# Homo sapiens PHD finger protein 21B (PHF21B)

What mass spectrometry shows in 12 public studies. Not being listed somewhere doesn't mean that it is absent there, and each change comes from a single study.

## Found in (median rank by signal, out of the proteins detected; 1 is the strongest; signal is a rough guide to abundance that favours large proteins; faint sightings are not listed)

aortic endothelial cells | no. 1800 of 3700 (1 study)
MAST109 cells | no. 3300 of 8700 (1 study)
double-positive cells | no. 2700 of 5800 (1 study)
neurons | no. 3100 of 5800 (1 study)
KCNR cells | no. 3900 of 8700 (1 study)
Mast97 cells | no. 4500 of 8700 (1 study)
neural progenitor cells | no. 3900 of 5700 (1 study)
iPSC-derived neuronal cells | no. 4800 of 7600 (1 study)
iPSC-derived neural cells | no. 5700 of 8300 (1 study)

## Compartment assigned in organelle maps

nucleus | NCI-H1975 cells, NCI-H727 cells

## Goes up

14 days of differentiation (PBS) vs undifferentiated [human neural stem cells differentiated in culture for 14 days vs human neural stem cells in culture]: quantified only in PBS (n=3)
day 2 vs day 0 of neuronal differentiation [H9 human embryonic stem cells differentiating into induced neurons by NGN2 induction]: 1.5x (n=2)
day 4 vs day 0 of neuronal differentiation [H9 human embryonic stem cells differentiating into induced neurons by NGN2 induction]: 2.9x (n=2)
day 6 vs day 0 of neuronal differentiation [H9 human embryonic stem cells differentiating into induced neurons by NGN2 induction]: 4.3x (n=2)
day 8 vs day 0 of neuronal differentiation [H9 human embryonic stem cells differentiating into induced neurons by NGN2 induction]: 5.6x (n=2); this study has 2 more such comparisons
day 7 of neuronal induction vs undifferentiated iPSCs [human iPSC-derived cells carrying doxycycline-inducible NGN2, cultured feeder-free]: quantified only in Day 7 neurons (n=3)
day 10 of neuronal differentiation vs undifferentiated iPSCs [human KOLF2.1J iPSCs differentiated into neurons in culture]: 1.9x (n=5)
day 14 of neuronal differentiation vs undifferentiated iPSCs [human KOLF2.1J iPSCs differentiated into neurons in culture]: 1.9x (n=5)
day 21 of neuronal differentiation vs undifferentiated iPSCs [human KOLF2.1J iPSCs differentiated into neurons in culture]: 1.9x (n=5)
day 28 of neuronal differentiation vs undifferentiated iPSCs [human KOLF2.1J iPSCs differentiated into neurons in culture]: 3.7x (n=5)

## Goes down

ancestral SARS-CoV-2 (3 days) vs not infected [human Calu-3 lung adenocarcinoma cells]: 1.3x (n=3)
ATG12 knockout vs wild type [day-12 induced neurons derived from human H9 embryonic stem cells]: 1.5x (n=3)
day 90 vs day 60 [intact dorsal forebrain-enriched telencephalic organoids grown from human H9 embryonic stem cells]: 1.5x (n=3)

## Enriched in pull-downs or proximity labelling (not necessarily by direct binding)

BirA*-LSD1 pull-down vs BirA*-NLS [streptavidin pull-downs from human HEK293T cells transiently expressing BirA* fusion proteins]: quantified only in LSD1 bait (n=3)
HDAC1-BirA* pull-down vs BirA*-NLS [streptavidin pull-downs from human HEK293T cells transiently expressing BirA* fusion proteins]: quantified only in HDAC1 bait (n=3)